**VIT_05s0077g01540 – Bet v I/Major latex protein domain-containing protein in Vitis vinifera**

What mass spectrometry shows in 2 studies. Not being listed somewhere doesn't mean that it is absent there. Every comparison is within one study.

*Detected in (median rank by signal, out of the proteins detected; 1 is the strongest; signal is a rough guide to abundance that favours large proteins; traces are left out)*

  berry skin | #300 of 1000 (1 study)
  berry skin (Vitis vinifera with Vitis labrusca) | #510 of 820 (1 study)
  berry skin (Vitis vinifera with Vitis berlandieri with Vitis riparia) | #670 of 1000 (1 study)

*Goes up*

  post-veraison vs veraison — berry mesocarp of Niagara Rosada grapevine — 1.9× (n=3)

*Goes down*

  veraison vs pre-veraison — berry mesocarp of Niagara Rosada grapevine — 1.6× (n=3)